**Surf1, Surfeit locus protein 1, Rattus norvegicus [Q9QXU2]**

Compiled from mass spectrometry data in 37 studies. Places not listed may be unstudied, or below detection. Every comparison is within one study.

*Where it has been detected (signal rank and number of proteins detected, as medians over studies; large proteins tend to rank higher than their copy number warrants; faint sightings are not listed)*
• bone marrow mesenchymal stromal cells; rank 260 of 7300 (1 study)
• INS-1 cells; rank 960 of 5000 (1 study)
• spinal cord; rank 1100 of 6000 (2 studies, 960 to 1200)
• blood; rank 540 of 1400 (1 study)
• glomerulus; rank 1200 of 6200 (1 study)
• left ventricle; rank 1100 of 5400 (1 study)
• kidney tubules; rank 1200 of 5900 (1 study)
• heart left ventricle; rank 980 of 3100 (2 studies, 910 to 1000)
• heart ventricle; rank 860 of 2100 (1 study)
• right ventricle; rank 1400 of 5300 (1 study)
• heart; rank 1300 of 4000 (5 studies, 900 to 2100)
• submandibular gland; rank 1400 of 4700 (1 study)
• liver; rank 1300 of 3500 (6 studies, 1000 to 2700)
• right atrium; rank 1900 of 5700 (1 study)
• left atrium; rank 1900 of 5600 (1 study)
• frontal cortex; rank 1800 of 4800 (1 study)
• kidney; rank 2000 of 5100 (5 studies, 1600 to 2800)
• medial amygdala; rank 2000 of 4500 (1 study)
• lung; rank 2700 of 7600 (2 studies, 2500 to 2800)
• brain; rank 2400 of 5500 (2 studies, 1800 to 3000)
• hippocampus; rank 2500 of 5600 (2 studies, 2200 to 2800)
• cardiomyocytes; rank 2100 of 4000 (1 study)
• cerebral cortex; rank 2100 of 3900 (1 study)
• NR8383 cells; rank 3200 of 6000 (1 study)
• atrial cardiomyocytes; rank 2800 of 4400 (1 study)
• nucleus accumbens; rank 3400 of 5900 (2 studies, 2500 to 4300)
• cerebellum molecular layer; rank 3400 of 5100 (1 study)

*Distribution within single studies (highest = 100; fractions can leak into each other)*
• left ventricle 100, right ventricle 71, left atrium 44, right atrium 41
• heart 100, liver 45, kidney 38, brain 37, down to testis 13

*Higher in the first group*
• angiotumoroid (tumor cells plus microvascular fragments) vs tumor cell spheroid [angiotumoroids of primary rat breast tumor cells co-cultured with adipose-derived microvascular fragments in low-attachment culture vs spheroids of primary rat breast tumor cells grown in low-attachment culture]: 2.7× (n=4)
• angiotumoroid (tumor cells plus microvascular fragments) vs microvascular fragment spheroid [angiotumoroids of primary rat breast tumor cells co-cultured with adipose-derived microvascular fragments in low-attachment culture vs spheroids of rat adipose-derived microvascular fragments grown in low-attachment culture]: 1.7× (n=4)

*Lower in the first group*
• Tbx18 transduction vs GFP transduction [neonatal rat ventricular myocytes in culture]: 1.4× (n=5)

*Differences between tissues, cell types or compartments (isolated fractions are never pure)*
• left atrium vs left ventricle [heart tissue of rats]: 2.3× lower (n=3)
• right atrium vs right ventricle [heart tissue of rats]: 1.7× lower (n=3)